Title: Insoluble proteins in baker's yeast lacking Hsf1, Msn2 and Msn4 versus wild type after 60 min at 42 °C

Hsf1 induces chaperones in response to heat, while Msn2 and Msn4 switch on a broad metabolic stress program. Yeast lacking Msn2 and Msn4 and depleted of the essential Hsf1 was compared with wild type after 60 min at 42 °C. The analysis covers the insoluble pellet obtained by ultracentrifugation of lysates.

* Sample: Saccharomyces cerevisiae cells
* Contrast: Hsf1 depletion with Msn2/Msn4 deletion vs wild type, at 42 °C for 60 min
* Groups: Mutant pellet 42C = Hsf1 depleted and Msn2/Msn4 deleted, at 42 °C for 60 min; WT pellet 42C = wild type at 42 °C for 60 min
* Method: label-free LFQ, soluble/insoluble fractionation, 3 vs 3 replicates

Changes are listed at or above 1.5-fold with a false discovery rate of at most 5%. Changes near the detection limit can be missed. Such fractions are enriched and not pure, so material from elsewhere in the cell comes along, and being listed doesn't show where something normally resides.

Of 2644 proteins tested, 37 were higher and 71 lower in “Mutant pellet 42C” than in “WT pellet 42C”.

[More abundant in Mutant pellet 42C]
* DIA1 | 21×, 3/3 agree, q=0.005
* CCW12 | 16×, 3/3 agree, q=0.001
* CIT2 | 15×, 3/3 agree, q=0.0003
* HSP150 | 15×, 3/3 agree, q=0.001
* CMK2 | 12×, 3/3 agree, q=0.01
* HAC1 | 11×, 3/3 agree, q=0.02
* NAS6 | 7.8×, 3/3 agree, q=0.01
* GRE2 | 6.2×, 3/3 agree, q=0.02
* PLB3 | 6×, 3/3 agree, q=0.03
* GNP1 | 5.5×, 3/3 agree, q=0.04
* GPP2 | 4.9×, 3/3 agree, q=0.02
* YLR179C | 3.5×, 3/3 agree, q=0.007
* DRE2 | 3.5×, 3/3 agree, q=0.01
* FLP1 | 3.5×, 3/3 agree, q=0.04
* ARO10 | 3.3×, 3/3 agree, q=0.02
* MLP1 | 3.3×, 3/3 agree, q=0.04
* SCW4 | 3.2×, 3/3 agree, q=0.02
* CIS3 | 3.1×, 3/3 agree, q=0.05
* GPP1 | 2.9×, 3/3 agree, q=0.006
* YAR1 | 2.7×, 3/3 agree, q=0.02
* DLD3 | 2.6×, 3/3 agree, q=0.01
* EFB1 | 2.6×, 3/3 agree, q=0.01
* MET6 | 2.5×, 3/3 agree, q=0.006
* MET17 | 2.4×, 3/3 agree, q=0.04
* GUK1 | 2.3×, 3/3 agree, q=0.05
* OYE2 | 2.3×, 3/3 agree, q=0.04
* ERG10 | 2.3×, 3/3 agree, q=0.02
* LEU1 | 2.2×, 3/3 agree, q=0.04
* TMA19 | 1.9×, 3/3 agree, q=0.04
* GPM1 | 1.7×, 3/3 agree, q=0.04

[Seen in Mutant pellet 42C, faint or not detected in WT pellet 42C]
* SGM1 | 3/3 replicates
* PIR1 | 3/3 replicates
* MUM2 | 3/3 replicates
* YER130C | 3/3 replicates
* YBR071W | 3/3 replicates
* FCY2 | 3/3 replicates
* ROX1 | 3/3 replicates

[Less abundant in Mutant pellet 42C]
* ALD3 | 2700×, 2/2 agree, q=4e-05
* GPH1 | 630×, 2/2 agree, q=1e-05
* SSA4 | 290×, 3/3 agree, q=0.003
* HSP42 | 150×, 3/3 agree, q=0.0004
* PGM2 | 140×, 3/3 agree, q=0.0001
* HSP26 | 120×, 3/3 agree, q=2e-07
* AIM17 | 56×, 3/3 agree, q=1e-05
* HXK1 | 49×, 3/3 agree, q=0.002
* EMI2 | 31×, 2/2 agree, q=0.002
* OM45 | 27×, 3/3 agree, q=0.0003
* HSP78 | 26×, 3/3 agree, q=0.0002
* GAD1 | 17×, 3/3 agree, q=0.003
* PNC1 | 16×, 3/3 agree, q=0.0002
* HSP104 | 16×, 3/3 agree, q=4e-05
* GLK1 | 15×, 3/3 agree, q=0.001
* TPO4 | 13×, 3/3 agree, q=0.003
* NTH1 | 13×, 3/3 agree, q=0.0003
* GOR1 | 10×, 3/3 agree, q=0.001
* BDH1 | 8.4×, 3/3 agree, q=0.006
* ALD4 | 8.4×, 3/3 agree, q=0.003
* GRE3 | 7.7×, 3/3 agree, q=0.0002
* TPS1 | 6.5×, 3/3 agree, q=0.0003
* HSP82 | 5.6×, 3/3 agree, q=0.0002
* TPS2 | 5.4×, 3/3 agree, q=0.0008
* YGP1 | 5.1×, 3/3 agree, q=0.002
* GRX2 | 4.8×, 3/3 agree, q=0.02
* DCS1 | 4.7×, 3/3 agree, q=0.02
* GCY1 | 4.6×, 3/3 agree, q=0.002
* BNI1 | 4.5×, 3/3 agree, q=0.02
* HXT7/HXT6 | 4.4×, 3/3 agree, q=0.0003
* TDA1 | 4.2×, 3/3 agree, q=0.04
* MBF1 | 4.1×, 3/3 agree, q=0.01
* POM33 | 4×, 3/3 agree, q=0.02
* TDH1 | 3.7×, 3/3 agree, q=0.006
* PRM8/PRM9 | 3.5×, 3/3 agree, q=0.03
* PGA3 | 3.4×, 3/3 agree, q=0.05
* UTP7 | 3.2×, 3/3 agree, q=0.02
* CPR6 | 3.1×, 3/3 agree, q=0.007
* TKL2 | 3.1×, 3/3 agree, q=0.008
* UGP1 | 3×, 3/3 agree, q=0.02
* TPS3 | 2.8×, 3/3 agree, q=0.03
* SSA1 | 2.8×, 3/3 agree, q=0.002
* MDJ1 | 2.7×, 3/3 agree, q=0.05
* YRO2 | 2.6×, 3/3 agree, q=0.02
* MCR1 | 2.5×, 3/3 agree, q=0.01
* STI1 | 2.2×, 3/3 agree, q=0.02
* POM152 | 2.1×, 3/3 agree, q=0.04
* GSF2 | 2.1×, 3/3 agree, q=0.02
* DIP2 | 2×, 3/3 agree, q=0.03
* HSC82 | 1.9×, 3/3 agree, q=0.02
* LSP1 | 1.9×, 3/3 agree, q=0.04

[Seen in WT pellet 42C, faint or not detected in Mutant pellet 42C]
* HSP30 | 3/3 replicates
* CTT1 | 3/3 replicates
* RTN2 | 3/3 replicates
* FMP45 | 3/3 replicates
* TMA10 | 3/3 replicates
* BTN2 | 3/3 replicates
* HSP12 | 3/3 replicates
* SSA3 | 3/3 replicates
* YMR196W | 3/3 replicates
* HXT5 | 3/3 replicates
* YNL194C | 3/3 replicates
* GND2 | 3/3 replicates
* RGI1 | 3/3 replicates
* CYC7 | 3/3 replicates
* TFS1 | 3/3 replicates
* RTC3 | 3/3 replicates
* FMP48 | 3/3 replicates
* YLR177W | 3/3 replicates
* TMC1 | 3/3 replicates
* PYK2 | 3/3 replicates

Chaperones (SSA4, HSP42, HSP26, HSP104, HSP82, HSP78) are much lower in the mutant pellet, as are stress-induced metabolic enzymes such as ALD3, GPH1 and PGM2. SSA3, HSP30, HSP12, BTN2 and catalase T are not detected in the mutant. Several cell wall mannoproteins (HSP150, CCW12, PIR1, CIS3) are higher.